== Neurospora crassa NCU06970 – ribose-phosphate diphosphokinase ==

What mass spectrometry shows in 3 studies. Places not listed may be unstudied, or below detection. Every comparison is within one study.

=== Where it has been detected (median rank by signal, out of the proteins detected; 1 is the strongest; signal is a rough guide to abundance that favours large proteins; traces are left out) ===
• cultured cells: #890 of 3200 (2 studies, 820 to 950)
• conidia: #1000 of 3600 (1 study)
• mycelium: #1000 of 3600 (1 study)